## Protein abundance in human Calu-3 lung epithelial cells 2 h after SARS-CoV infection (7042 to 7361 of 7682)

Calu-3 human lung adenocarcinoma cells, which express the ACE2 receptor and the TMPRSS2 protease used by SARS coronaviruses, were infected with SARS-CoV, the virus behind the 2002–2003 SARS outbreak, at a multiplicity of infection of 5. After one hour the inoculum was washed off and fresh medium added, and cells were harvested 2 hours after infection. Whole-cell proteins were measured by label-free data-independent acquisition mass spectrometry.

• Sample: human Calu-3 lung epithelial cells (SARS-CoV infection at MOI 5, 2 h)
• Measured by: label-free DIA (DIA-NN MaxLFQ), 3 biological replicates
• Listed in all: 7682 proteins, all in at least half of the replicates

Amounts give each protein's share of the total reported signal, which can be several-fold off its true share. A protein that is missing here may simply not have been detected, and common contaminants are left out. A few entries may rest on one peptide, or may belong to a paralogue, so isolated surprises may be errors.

| Rank | Gene name | Accession | Protein | Share (ppm) |
| --- | --- | --- | --- | --- |
| 7042 | SAYSD1 | Q9NPB0 | SAYSvFN domain-containing protein 1 | 4.1 |
| 7043 | MINDY1 | Q8N5J2 | Ubiquitin carboxyl-terminal hydrolase MINDY-1 | 4.1 |
| 7044 | PLXNA3 | P51805 | Plexin-A3 | 4 |
| 7045 | SDK1 | Q7Z5N4 | Protein sidekick-1 | 4 |
| 7046 | PANK2 | Q9BZ23 | Pantothenate kinase 2, mitochondrial | 4 |
| 7047 | ERCC6 | Q03468 | DNA excision repair protein ERCC-6 | 4 |
| 7048 | ZNF652 | Q9Y2D9 | Zinc finger protein 652 | 4 |
| 7049 | RCCD1 | A6NED2 | RCC1 domain-containing protein 1 | 4 |
| 7050 | PHF20L1 | A8MW92 | PHD finger protein 20-like protein 1 | 4 |
| 7051 | PPT2 | Q9UMR5 | Lysosomal thioesterase PPT2 | 4 |
| 7052 | MAP3K21 | Q5TCX8 | Mitogen-activated protein kinase kinase kinase 21 | 4 |
| 7053 | POM121 | Q96HA1 | Nuclear envelope pore membrane protein POM 121 | 4 |
| 7054 | CRB3 | Q9BUF7 | Protein crumbs homolog 3 | 4 |
| 7055 | MIS12 | Q9H081 | Protein MIS12 homolog | 4 |
| 7056 | GDPD3 | Q7L5L3 | Lysophospholipase D GDPD3 | 4 |
| 7057 | ATG2B | Q96BY7 | Autophagy-related protein 2 homolog B | 4 |
| 7058 | PTAR1 | Q7Z6K3 | Protein prenyltransferase alpha subunit repeat-containing protein 1 | 4 |
| 7059 | NUDT18 | Q6ZVK8 | 8-oxo-dGDP phosphatase NUDT18 | 4 |
| 7060 | ZNF48 | Q96MX3 | Zinc finger protein 48 | 4 |
| 7061 | POT1 | Q9NUX5 | Protection of telomeres protein 1 | 4 |
| 7062 | TFPT | P0C1Z6 | TCF3 fusion partner | 4 |
| 7063 | SLC19A2 | O60779 | Thiamine transporter 1 | 4 |
| 7064 | USP42 | Q9H9J4 | Ubiquitin carboxyl-terminal hydrolase 42 | 4 |
| 7065 | STC2 | O76061 | Stanniocalcin-2 | 4 |
| 7066 | TMEM186 | Q96B77 | Transmembrane protein 186 | 4 |
| 7067 | GPBP1 | Q86WP2 | Vasculin | 4 |
| 7068 | PGAP4 | Q9BRR3 | GPI-N-acetylgalactosamine transferase PGAP4 | 4 |
| 7069 | MAP4K2 | Q12851 | Mitogen-activated protein kinase kinase kinase kinase 2 | 3.9 |
| 7070 | PCNT | O95613 | Pericentrin | 3.9 |
| 7071 | NTAN1 | Q96AB6 | Protein N-terminal asparagine amidohydrolase | 3.9 |
| 7072 | TRAF3IP1 | Q8TDR0 | TRAF3-interacting protein 1 | 3.9 |
| 7073 | MPP3 | Q13368 | MAGUK p55 subfamily member 3 | 3.9 |
| 7074 | BCL2L12 | Q9HB09 | Bcl-2-like protein 12 | 3.9 |
| 7075 | DENND4B | O75064 | DENN domain-containing protein 4B | 3.9 |
| 7076 | BLZF1 | Q9H2G9 | Golgin-45 | 3.9 |
| 7077 | GJC1 | P36383 | Gap junction gamma-1 protein | 3.9 |
| 7078 | DALRD3 | Q5D0E6 | DALR anticodon-binding domain-containing protein 3 | 3.9 |
| 7079 | BBS2 | Q9BXC9 | BBSome complex member BBS2 | 3.9 |
| 7080 | ARL5A | Q9Y689 | ADP-ribosylation factor-like protein 5A | 3.9 |
| 7081 | DPAGT1 | Q9H3H5 | UDP-N-acetylglucosamine--dolichyl-phosphate N-acetylglucosaminephosphotransferase | 3.9 |
| 7082 | CLCN5 | P51795 | H(+)/Cl(-) exchange transporter 5 | 3.9 |
| 7083 | MISP3 | Q96FF7 | Uncharacterized protein MISP3 | 3.9 |
| 7084 | GXYLT1 | Q4G148 | Glucoside xylosyltransferase 1 | 3.9 |
| 7085 | PIGQ | Q9BRB3 | Phosphatidylinositol N-acetylglucosaminyltransferase subunit Q | 3.8 |
| 7086 | ZFP3 | Q96NJ6 | Zinc finger protein 3 homolog | 3.8 |
| 7087 | SLC25A26 | Q70HW3 | Mitochondrial S-adenosylmethionine carrier protein | 3.8 |
| 7088 | PISD | Q9UG56 | Phosphatidylserine decarboxylase proenzyme, mitochondrial | 3.8 |
| 7089 | PUS10 | Q3MIT2 | tRNA pseudouridine synthase Pus10 | 3.8 |
| 7090 | RRAGC | Q9HB90 | Ras-related GTP-binding protein C | 3.8 |
| 7091 | ASB6 | Q9NWX5 | Ankyrin repeat and SOCS box protein 6 | 3.8 |
| 7092 | SKA1 | Q96BD8 | SKA complex subunit 1 | 3.8 |
| 7093 | F8A1 | P23610 | 40-kDa huntingtin-associated protein | 3.8 |
| 7094 | PIKFYVE | Q9Y2I7 | 1-phosphatidylinositol 3-phosphate 5-kinase | 3.8 |
| 7095 | RAB17 | Q9H0T7 | Ras-related protein Rab-17 | 3.8 |
| 7096 | MAZ | P56270 | Myc-associated zinc finger protein | 3.8 |
| 7097 | ACTR8 | Q9H981 | Actin-related protein 8 | 3.8 |
| 7098 | PDCD7 | Q8N8D1 | Programmed cell death protein 7 | 3.8 |
| 7099 | TTC7A | Q9ULT0 | Tetratricopeptide repeat protein 7A | 3.8 |
| 7100 | SGMS2 | Q8NHU3 | Phosphatidylcholine:ceramide cholinephosphotransferase 2 | 3.8 |
| 7101 | AMMECR1L | Q6DCA0 | AMMECR1-like protein | 3.8 |
| 7102 | TMEM161A | Q9NX61 | Transmembrane protein 161A | 3.8 |
| 7103 | TNFRSF11B | O00300 | Tumor necrosis factor receptor superfamily member 11B | 3.8 |
| 7104 | CDHR2 | Q9BYE9 | Cadherin-related family member 2 | 3.8 |
| 7105 | MED28 | Q9H204 | Mediator of RNA polymerase II transcription subunit 28 | 3.8 |
| 7106 | MLLT3 | P42568 | Protein AF-9 | 3.7 |
| 7107 | CLN3 | Q13286 | Battenin | 3.7 |
| 7108 | FEM1B | Q9UK73 | Protein fem-1 homolog B | 3.7 |
| 7109 | CAPN8 | A6NHC0 | Calpain-8 | 3.7 |
| 7110 | PSEN2 | P49810 | Presenilin-2 | 3.7 |
| 7111 | NCOA2 | Q15596 | Nuclear receptor coactivator 2 | 3.7 |
| 7112 | TNFRSF10D | Q9UBN6 | Tumor necrosis factor receptor superfamily member 10D | 3.7 |
| 7113 | TUT4 | Q5TAX3 | Terminal uridylyltransferase 4 | 3.7 |
| 7114 | BLOC1S6 | Q9UL45 | Biogenesis of lysosome-related organelles complex 1 subunit 6 | 3.7 |
| 7115 | PMM1 | Q92871 | Phosphomannomutase 1 | 3.7 |
| 7116 | SLC35B3 | Q9H1N7 | Adenosine 3'-phospho 5'-phosphosulfate transporter 2 | 3.7 |
| 7117 | MARF1 | Q9Y4F3 | Meiosis regulator and mRNA stability factor 1 | 3.7 |
| 7118 | BICD1 | Q96G01 | Protein bicaudal D homolog 1 | 3.7 |
| 7119 | TFAP4 | Q01664 | Transcription factor AP-4 | 3.7 |
| 7120 | FBXO11 | Q86XK2 | F-box only protein 11 | 3.7 |
| 7121 | GRPEL2 | Q8TAA5 | GrpE protein homolog 2, mitochondrial | 3.7 |
| 7122 | CFAP298 | P57076 | Cilia- and flagella-associated protein 298 | 3.7 |
| 7123 | CHD6 | Q8TD26 | Chromodomain-helicase-DNA-binding protein 6 | 3.7 |
| 7124 | ATP13A4 | Q4VNC1 | Probable cation-transporting ATPase 13A4 | 3.7 |
| 7125 | TSEN2 | Q8NCE0 | tRNA-splicing endonuclease subunit Sen2 | 3.7 |
| 7126 | RAD51AP1 | Q96B01 | RAD51-associated protein 1 | 3.7 |
| 7127 | FIG4 | Q92562 | Polyphosphoinositide phosphatase | 3.7 |
| 7128 | MED9 | Q9NWA0 | Mediator of RNA polymerase II transcription subunit 9 | 3.7 |
| 7129 | DAB2 | P98082 | Disabled homolog 2 | 3.7 |
| 7130 | TEC | P42680 | Tyrosine-protein kinase Tec | 3.7 |
| 7131 | ID1 | P41134 | DNA-binding protein inhibitor ID-1 | 3.7 |
| 7132 | PRG4 | Q92954 | Proteoglycan 4 | 3.6 |
| 7133 | SRF | P11831 | Serum response factor | 3.6 |
| 7134 | ALAS1 | P13196 | 5-aminolevulinate synthase, non-specific, mitochondrial | 3.6 |
| 7135 | ZMYM1 | Q5SVZ6 | Zinc finger MYM-type protein 1 | 3.6 |
| 7136 | WASHC2C | Q9Y4E1 | WASH complex subunit 2C | 3.6 |
| 7137 | EEF1AKMT4 | P0DPD7 | EEF1A lysine methyltransferase 4 | 3.6 |
| 7138 | ARG1 | P05089 | Arginase-1 | 3.6 |
| 7139 | OSTM1 | Q86WC4 | Osteopetrosis-associated transmembrane protein 1 | 3.6 |
| 7140 | CDKN2B | P42772 | Cyclin-dependent kinase 4 inhibitor B | 3.6 |
| 7141 | NOSTRIN | Q8IVI9 | Nostrin | 3.6 |
| 7142 | TMTC2 | Q8N394 | Protein O-mannosyl-transferase TMTC2 | 3.6 |
| 7143 | TLK1 | Q9UKI8 | Serine/threonine-protein kinase tousled-like 1 | 3.6 |
| 7144 | PROSER3 | Q2NL68 | Proline and serine-rich protein 3 | 3.6 |
| 7145 | PAPOLG | Q9BWT3 | Poly(A) polymerase gamma | 3.6 |
| 7146 | KRTCAP3 | Q53RY4 | Keratinocyte-associated protein 3 | 3.6 |
| 7147 | ERRFI1 | Q9UJM3 | ERBB receptor feedback inhibitor 1 | 3.6 |
| 7148 | PTPRU | Q92729 | Receptor-type tyrosine-protein phosphatase U | 3.6 |
| 7149 | ARHGAP23 | Q9P227 | Rho GTPase-activating protein 23 | 3.6 |
| 7150 | BRPF3 | Q9ULD4 | Bromodomain and PHD finger-containing protein 3 | 3.6 |
| 7151 | PON3 | Q15166 | Serum paraoxonase/lactonase 3 | 3.6 |
| 7152 | SINHCAF | Q9NP50 | SIN3-HDAC complex-associated factor | 3.6 |
| 7153 | HLA-F | P30511 | HLA class I histocompatibility antigen, alpha chain F | 3.6 |
| 7154 | MEST | Q5EB52 | Mesoderm-specific transcript homolog protein | 3.6 |
| 7155 | MYO18B | Q8IUG5 | Unconventional myosin-XVIIIb | 3.6 |
| 7156 | F10 | P00742 | Coagulation factor X | 3.5 |
| 7157 | TNK1 | Q13470 | Non-receptor tyrosine-protein kinase TNK1 | 3.5 |
| 7158 | KDM6A | O15550 | Lysine-specific demethylase 6A | 3.5 |
| 7159 | NAB1 | Q13506 | NGFI-A-binding protein 1 | 3.5 |
| 7160 | TTL | Q8NG68 | Tubulin--tyrosine ligase | 3.5 |
| 7161 | IQSEC2 | Q5JU85 | IQ motif and SEC7 domain-containing protein 2 | 3.5 |
| 7162 | TMEM50A | O95807 | Transmembrane protein 50A | 3.5 |
| 7163 | NABP2 | Q9BQ15 | SOSS complex subunit B1 | 3.5 |
| 7164 | WASF1 | Q92558 | Actin-binding protein WASF1 | 3.5 |
| 7165 | MTRF1L | Q9UGC7 | Peptide chain release factor 1-like, mitochondrial | 3.5 |
| 7166 | IRF5 | Q13568 | Interferon regulatory factor 5 | 3.5 |
| 7167 | TC2N | Q8N9U0 | Tandem C2 domains nuclear protein | 3.5 |
| 7168 | PATZ1 | Q9HBE1 | POZ-, AT hook-, and zinc finger-containing protein 1 | 3.5 |
| 7169 | KLHDC10 | Q6PID8 | Kelch domain-containing protein 10 | 3.5 |
| 7170 | THAP4 | Q8WY91 | Peroxynitrite isomerase THAP4 | 3.5 |
| 7171 | STON2 | Q8WXE9 | Stonin-2 | 3.5 |
| 7172 | SPICE1 | Q8N0Z3 | Spindle and centriole-associated protein 1 | 3.5 |
| 7173 | LRRC8E | Q6NSJ5 | Volume-regulated anion channel subunit LRRC8E | 3.4 |
| 7174 | CASTOR2 | A6NHX0 | Cytosolic arginine sensor for mTORC1 subunit 2 | 3.4 |
| 7175 | TECPR2 | O15040 | Tectonin beta-propeller repeat-containing protein 2 | 3.4 |
| 7176 | CTSV | O60911 | Cathepsin L2 | 3.4 |
| 7177 | AMZ2 | Q86W34 | Archaemetzincin-2 | 3.4 |
| 7178 | CSGALNACT2 | Q8N6G5 | Chondroitin sulfate N-acetylgalactosaminyltransferase 2 | 3.4 |
| 7179 | DHX40 | Q8IX18 | Probable ATP-dependent RNA helicase DHX40 | 3.4 |
| 7180 | CAVIN3 | Q969G5 | Caveolae-associated protein 3 | 3.4 |
| 7181 | DEF8 | Q6ZN54 | Differentially expressed in FDCP 8 homolog | 3.4 |
| 7182 | CPNE7 | Q9UBL6 | Copine-7 | 3.4 |
| 7183 | ZBTB1 | Q9Y2K1 | Zinc finger and BTB domain-containing protein 1 | 3.4 |
| 7184 | CEP85 | Q6P2H3 | Centrosomal protein of 85 kDa | 3.4 |
| 7185 | MARVELD2 | Q8N4S9 | MARVEL domain-containing protein 2 | 3.4 |
| 7186 | CCNT2 | O60583 | Cyclin-T2 | 3.4 |
| 7187 | FEM1C | Q96JP0 | Protein fem-1 homolog C | 3.4 |
| 7188 | TARS3 | A2RTX5 | Threonine--tRNA ligase 2, cytoplasmic | 3.4 |
| 7189 | RXYLT1 | Q9Y2B1 | Ribitol-5-phosphate xylosyltransferase 1 | 3.4 |
| 7190 | HES1 | Q14469 | Transcription factor HES-1 | 3.4 |
| 7191 | ZNF618 | Q5T7W0 | Zinc finger protein 618 | 3.4 |
| 7192 | MANEAL | Q5VSG8 | Glycoprotein endo-alpha-1,2-mannosidase-like protein | 3.4 |
| 7193 | EDEM2 | Q9BV94 | ER degradation-enhancing alpha-mannosidase-like protein 2 | 3.4 |
| 7194 | EML1 | O00423 | Echinoderm microtubule-associated protein-like 1 | 3.4 |
| 7195 | SPIN4 | Q56A73 | Spindlin-4 | 3.4 |
| 7196 | CENPN | Q96H22 | Centromere protein N | 3.4 |
| 7197 | ULK3 | Q6PHR2 | Serine/threonine-protein kinase ULK3 | 3.4 |
| 7198 | KIF18B | Q86Y91 | Kinesin-like protein KIF18B | 3.3 |
| 7199 | ASPHD1 | Q5U4P2 | Aspartate beta-hydroxylase domain-containing protein 1 | 3.3 |
| 7200 | TSC1 | Q92574 | Hamartin | 3.3 |
| 7201 | MTIF3 | Q9H2K0 | Translation initiation factor IF-3, mitochondrial | 3.3 |
| 7202 | CDK14 | O94921 | Cyclin-dependent kinase 14 | 3.3 |
| 7203 | PIP5K1A | Q99755 | Phosphatidylinositol 4-phosphate 5-kinase type-1 alpha | 3.3 |
| 7204 | FNBP1 | Q96RU3 | Formin-binding protein 1 | 3.3 |
| 7205 | CCNG1 | P51959 | Cyclin-G1 | 3.3 |
| 7206 | RNPEPL1 | Q9HAU8 | Aminopeptidase RNPEPL1 | 3.3 |
| 7207 | FYN | P06241 | Tyrosine-protein kinase Fyn | 3.3 |
| 7208 | CARD6 | Q9BX69 | Caspase recruitment domain-containing protein 6 | 3.3 |
| 7209 | B3GNT2 | Q9NY97 | N-acetyllactosaminide beta-1,3-N-acetylglucosaminyltransferase 2 | 3.3 |
| 7210 | CDCA7L | Q96GN5 | Cell division cycle-associated 7-like protein | 3.3 |
| 7211 | TRAM2 | Q15035 | Translocating chain-associated membrane protein 2 | 3.3 |
| 7212 | ABCA2 | Q9BZC7 | ATP-binding cassette sub-family A member 2 | 3.3 |
| 7213 | RPP21 | Q9H633 | Ribonuclease P protein subunit p21 | 3.3 |
| 7214 | LETM2 | Q2VYF4 | LETM1 domain-containing protein LETM2, mitochondrial | 3.3 |
| 7215 | MAPKAPK5 | Q8IW41 | MAP kinase-activated protein kinase 5 | 3.3 |
| 7216 | FRMD6 | Q96NE9 | FERM domain-containing protein 6 | 3.3 |
| 7217 | MAPK11 | Q15759 | Mitogen-activated protein kinase 11 | 3.3 |
| 7218 | SLC16A5 | O15375 | Monocarboxylate transporter 6 | 3.3 |
| 7219 | ZNF460 | Q14592 | Zinc finger protein 460 | 3.3 |
| 7220 | MFSD5 | Q6N075 | Molybdate-anion transporter | 3.3 |
| 7221 | PIBF1 | Q8WXW3 | Progesterone-induced-blocking factor 1 | 3.3 |
| 7222 | PRKAB2 | O43741 | 5'-AMP-activated protein kinase subunit beta-2 | 3.3 |
| 7223 | USP32 | Q8NFA0 | Ubiquitin carboxyl-terminal hydrolase 32 | 3.3 |
| 7224 | CDK19 | Q9BWU1 | Cyclin-dependent kinase 19 | 3.3 |
| 7225 | RLF | Q13129 | Zinc finger protein Rlf | 3.3 |
| 7226 | EGR1 | P18146 | Early growth response protein 1 | 3.3 |
| 7227 | UBN2 | Q6ZU65 | Ubinuclein-2 | 3.3 |
| 7228 | EFEMP1 | Q12805 | EGF-containing fibulin-like extracellular matrix protein 1 | 3.3 |
| 7229 | CT83 | Q5H943 | Kita-kyushu lung cancer antigen 1 | 3.2 |
| 7230 | ACHE | P22303 | Acetylcholinesterase | 3.2 |
| 7231 | FUT11 | Q495W5 | GDP-fucose protein O-fucosyltransferase 4 | 3.2 |
| 7232 | TAF5 | Q15542 | Transcription initiation factor TFIID subunit 5 | 3.2 |
| 7233 | TMEM154 | Q6P9G4 | Transmembrane protein 154 | 3.2 |
| 7234 | MAP2K5 | Q13163 | Dual specificity mitogen-activated protein kinase kinase 5 | 3.2 |
| 7235 | AVEN | Q9NQS1 | Cell death regulator Aven | 3.2 |
| 7236 | NXN | Q6DKJ4 | Nucleoredoxin | 3.2 |
| 7237 | HERC2 | O95714 | E3 ubiquitin-protein ligase HERC2 | 3.2 |
| 7238 | DGKZ | Q13574 | Diacylglycerol kinase zeta | 3.2 |
| 7239 | PRSS3 | P35030 | Trypsin-3 | 3.2 |
| 7240 | PAGR1 | Q9BTK6 | PAXIP1-associated glutamate-rich protein 1 | 3.2 |
| 7241 | GGT7 | Q9UJ14 | Glutathione hydrolase 7 | 3.2 |
| 7242 | NKAPD1 | Q6ZUT1 | Uncharacterized protein NKAPD1 | 3.2 |
| 7243 | AP1AR | Q63HQ0 | AP-1 complex-associated regulatory protein | 3.2 |
| 7244 | TUBB2B | Q9BVA1 | Tubulin beta-2B chain | 3.2 |
| 7245 | COL1A1 | P02452 | Collagen alpha-1(I) chain | 3.2 |
| 7246 | SLC35C2 | Q9NQQ7 | Solute carrier family 35 member C2 | 3.2 |
| 7247 | SACS | Q9NZJ4 | Sacsin | 3.2 |
| 7248 | HAUS3 | Q68CZ6 | HAUS augmin-like complex subunit 3 | 3.2 |
| 7249 | PCMTD2 | Q9NV79 | Protein-L-isoaspartate O-methyltransferase domain-containing protein 2 | 3.2 |
| 7250 | CADPS2 | Q86UW7 | Calcium-dependent secretion activator 2 | 3.2 |
| 7251 | DHRS1 | Q96LJ7 | Dehydrogenase/reductase SDR family member 1 | 3.2 |
| 7252 | ALG13 | Q9NP73 | UDP-N-acetylglucosamine transferase subunit ALG13 | 3.2 |
| 7253 | IRS2 | Q9Y4H2 | Insulin receptor substrate 2 | 3.1 |
| 7254 | WWC1 | Q8IX03 | Protein KIBRA | 3.1 |
| 7255 | KPTN | Q9Y664 | KICSTOR complex protein kaptin | 3.1 |
| 7256 | KDF1 | Q8NAX2 | Keratinocyte differentiation factor 1 | 3.1 |
| 7257 | MAN2A2 | P49641 | Alpha-mannosidase 2x | 3.1 |
| 7258 | RAB20 | Q9NX57 | Ras-related protein Rab-20 | 3.1 |
| 7259 | CA5B | Q9Y2D0 | Carbonic anhydrase 5B, mitochondrial | 3.1 |
| 7260 | RAPGEF5 | Q92565 | Rap guanine nucleotide exchange factor 5 | 3.1 |
| 7261 | MFSD9 | Q8NBP5 | Major facilitator superfamily domain-containing protein 9 | 3.1 |
| 7262 | TIPIN | Q9BVW5 | TIMELESS-interacting protein | 3.1 |
| 7263 | TRIM41 | Q8WV44 | E3 ubiquitin-protein ligase TRIM41 | 3.1 |
| 7264 | MLXIP | Q9HAP2 | MLX-interacting protein | 3.1 |
| 7265 | PLCB2 | Q00722 | 1-phosphatidylinositol 4,5-bisphosphate phosphodiesterase beta-2 | 3.1 |
| 7266 | POLE2 | P56282 | DNA polymerase epsilon subunit 2 | 3.1 |
| 7267 | CLK2 | P49760 | Dual specificity protein kinase CLK2 | 3.1 |
| 7268 | HERC6 | Q8IVU3 | Probable E3 ubiquitin-protein ligase HERC6 | 3.1 |
| 7269 | BBS1 | Q8NFJ9 | BBSome complex member BBS1 | 3.1 |
| 7270 | IRF2 | P14316 | Interferon regulatory factor 2 | 3.1 |
| 7271 | EPHA1 | P21709 | Ephrin type-A receptor 1 | 3.1 |
| 7272 | NETO2 | Q8NC67 | Neuropilin and tolloid-like protein 2 | 3.1 |
| 7273 | PLEKHN1 | Q494U1 | Pleckstrin homology domain-containing family N member 1 | 3.1 |
| 7274 | RFXAP | O00287 | Regulatory factor X-associated protein | 3.1 |
| 7275 | SENP8 | Q96LD8 | Sentrin-specific protease 8 | 3.1 |
| 7276 | ANTKMT | Q9BQD7 | Adenine nucleotide translocase lysine N-methyltransferase | 3.1 |
| 7277 | LYRM2 | Q9NU23 | LYR motif-containing protein 2 | 3.1 |
| 7278 | KAT5 | Q92993 | Histone acetyltransferase KAT5 | 3.1 |
| 7279 | RBL2 | Q08999 | Retinoblastoma-like protein 2 | 3.1 |
| 7280 | ONECUT3 | O60422 | One cut domain family member 3 | 3.1 |
| 7281 | PAN2 | Q504Q3 | PAN2-PAN3 deadenylation complex catalytic subunit PAN2 | 3.1 |
| 7282 | INPP5A | Q14642 | Inositol polyphosphate-5-phosphatase A | 3.1 |
| 7283 | TLCD1 | Q96CP7 | TLC domain-containing protein 1 | 3.1 |
| 7284 | TBC1D25 | Q3MII6 | TBC1 domain family member 25 | 3.1 |
| 7285 | DOLK | Q9UPQ8 | Dolichol kinase | 3 |
| 7286 | PRR14 | Q9BWN1 | Proline-rich protein 14 | 3 |
| 7287 | WHR1 | P49842 | Winged helix repair factor 1 | 3 |
| 7288 | INPP5F | Q9Y2H2 | Phosphatidylinositide phosphatase SAC2 | 3 |
| 7289 | ZBTB43 | O43298 | Zinc finger and BTB domain-containing protein 43 | 3 |
| 7290 | MMACHC | Q9Y4U1 | Cyanocobalamin reductase / alkylcobalamin dealkylase | 3 |
| 7291 | SLC25A44 | Q96H78 | Solute carrier family 25 member 44 | 3 |
| 7292 | MED6 | O75586 | Mediator of RNA polymerase II transcription subunit 6 | 3 |
| 7293 | CDK10 | Q15131 | Cyclin-dependent kinase 10 | 3 |
| 7294 | CHTF8 | P0CG13 | Chromosome transmission fidelity protein 8 homolog | 3 |
| 7295 | PEX26 | Q7Z412 | Peroxisome assembly protein 26 | 3 |
| 7296 | RTL8A | Q9BWD3 | Retrotransposon Gag-like protein 8A | 3 |
| 7297 | KMT2B | Q9UMN6 | Histone-lysine N-methyltransferase 2B | 3 |
| 7298 | PIAS1 | O75925 | E3 SUMO-protein ligase PIAS1 | 3 |
| 7299 | TRAF4 | Q9BUZ4 | TNF receptor-associated factor 4 | 3 |
| 7300 | ATP2B4 | P23634 | Plasma membrane calcium-transporting ATPase 4 | 3 |
| 7301 | GEMIN7 | Q9H840 | Gem-associated protein 7 | 3 |
| 7302 | KBTBD4 | Q9NVX7 | Kelch repeat and BTB domain-containing protein 4 | 3 |
| 7303 | TXNDC16 | Q9P2K2 | Thioredoxin domain-containing protein 16 | 3 |
| 7304 | FAM72A | U3KQ03 | Protein FAM72A | 3 |
| 7305 | PRR11 | Q96HE9 | Proline-rich protein 11 | 3 |
| 7306 | LHFPL2 | Q6ZUX7 | LHFPL tetraspan subfamily member 2 protein | 3 |
| 7307 | SLC2A13 | Q96QE2 | Proton myo-inositol cotransporter | 3 |
| 7308 | CEP83 | Q9Y592 | Centrosomal protein of 83 kDa | 3 |
| 7309 | CCNDBP1 | O95273 | Cyclin-D1-binding protein 1 | 3 |
| 7310 | HEATR6 | Q6AI08 | HEAT repeat-containing protein 6 | 2.9 |
| 7311 | TRMT2B | Q96GJ1 | tRNA (uracil-5-)-methyltransferase homolog B | 2.9 |
| 7312 | RAD54L2 | Q9Y4B4 | Helicase ARIP4 | 2.9 |
| 7313 | NUDT6 | P53370 | Nucleoside diphosphate-linked moiety X motif 6 | 2.9 |
| 7314 | IFT43 | Q96FT9 | Intraflagellar transport protein 43 homolog | 2.9 |
| 7315 | PTPN13 | Q12923 | Tyrosine-protein phosphatase non-receptor type 13 | 2.9 |
| 7316 | CARD8 | Q9Y2G2 | Caspase recruitment domain-containing protein 8 | 2.9 |
| 7317 | LAMP3 | Q9UQV4 | Lysosome-associated membrane glycoprotein 3 | 2.9 |
| 7318 | FAM174A | Q8TBP5 | Membrane protein FAM174A | 2.9 |
| 7319 | IFT57 | Q9NWB7 | Intraflagellar transport protein 57 homolog | 2.9 |
| 7320 | AMMECR1 | Q9Y4X0 | Nuclear protein AMMECR1 | 2.9 |
| 7321 | BTBD2 | Q9BX70 | BTB/POZ domain-containing protein 2 | 2.9 |
| 7322 | PCDHGA9 | Q9Y5G4 | Protocadherin gamma-A9 | 2.9 |
| 7323 | RSAD2 | Q8WXG1 | S-adenosylmethionine-dependent nucleotide dehydratase RSAD2 | 2.9 |
| 7324 | TTC21B | Q7Z4L5 | Tetratricopeptide repeat protein 21B | 2.9 |
| 7325 | SH2B1 | Q9NRF2 | SH2B adapter protein 1 | 2.9 |
| 7326 | FOCAD | Q5VW36 | Focadhesin | 2.9 |
| 7327 | DPF1 | Q92782 | Zinc finger protein neuro-d4 | 2.9 |
| 7328 | SHFL | Q9NUL5 | Shiftless antiviral inhibitor of ribosomal frameshifting protein | 2.9 |
| 7329 | VWA5A | O00534 | von Willebrand factor A domain-containing protein 5A | 2.9 |
| 7330 | ARHGAP39 | Q9C0H5 | Rho GTPase-activating protein 39 | 2.8 |
| 7331 | METAP1D | Q6UB28 | Methionine aminopeptidase 1D, mitochondrial | 2.8 |
| 7332 | SMCR8 | Q8TEV9 | Guanine nucleotide exchange protein SMCR8 | 2.8 |
| 7333 | SYNJ1 | O43426 | Synaptojanin-1 | 2.8 |
| 7334 | DCAF16 | Q9NXF7 | DDB1- and CUL4-associated factor 16 | 2.8 |
| 7335 | UQCC3 | Q6UW78 | Ubiquinol-cytochrome-c reductase complex assembly factor 3 | 2.8 |
| 7336 | ABHD6 | Q9BV23 | Monoacylglycerol lipase ABHD6 | 2.8 |
| 7337 | AP3B2 | Q13367 | AP-3 complex subunit beta-2 | 2.8 |
| 7338 | PLTP | P55058 | Phospholipid transfer protein | 2.8 |
| 7339 | FOXE1 | O00358 | Forkhead box protein E1 | 2.8 |
| 7340 | BRWD1 | Q9NSI6 | Bromodomain and WD repeat-containing protein 1 | 2.8 |
| 7341 | NADK | O95544 | NAD kinase | 2.8 |
| 7342 | WRAP73 | Q9P2S5 | WD repeat-containing protein WRAP73 | 2.8 |
| 7343 | PXK | Q7Z7A4 | PX domain-containing protein kinase-like protein | 2.8 |
| 7344 | SETX | Q7Z333 | Probable helicase senataxin | 2.8 |
| 7345 | HERPUD1 | Q15011 | Homocysteine-responsive endoplasmic reticulum-resident ubiquitin-like domain member 1 protein | 2.8 |
| 7346 | SSX2IP | Q9Y2D8 | Afadin- and alpha-actinin-binding protein | 2.7 |
| 7347 | HJURP | Q8NCD3 | Holliday junction recognition protein | 2.7 |
| 7348 | CENPE | Q02224 | Centromere-associated protein E | 2.7 |
| 7349 | VPS13A | Q96RL7 | Intermembrane lipid transfer protein VPS13A | 2.7 |
| 7350 | CDCA7 | Q9BWT1 | Cell division cycle-associated protein 7 | 2.7 |
| 7351 | NAGPA | Q9UK23 | N-acetylglucosamine-1-phosphodiester alpha-N-acetylglucosaminidase | 2.7 |
| 7352 | BUB1 | O43683 | Mitotic checkpoint serine/threonine-protein kinase BUB1 | 2.7 |
| 7353 | SLC37A3 | Q8NCC5 | Sugar phosphate exchanger 3 | 2.7 |
| 7354 | BUB1B | O60566 | Mitotic checkpoint serine/threonine-protein kinase BUB1 beta | 2.7 |
| 7355 | BICRA | Q9NZM4 | BRD4-interacting chromatin-remodeling complex-associated protein | 2.7 |
| 7356 | PROCR | Q9UNN8 | Endothelial protein C receptor | 2.7 |
| 7357 | ATP2A3 | Q93084 | Sarcoplasmic/endoplasmic reticulum calcium ATPase 3 | 2.7 |
| 7358 | SGK2 | Q9HBY8 | Serine/threonine-protein kinase Sgk2 | 2.7 |
| 7359 | FIRRM | Q9NSG2 | FIGNL1-interacting regulator of recombination and mitosis | 2.7 |
| 7360 | NFX1 | Q12986 | Transcriptional repressor NF-X1 | 2.7 |
| 7361 | ROGDI | Q9GZN7 | Protein rogdi homolog | 2.7 |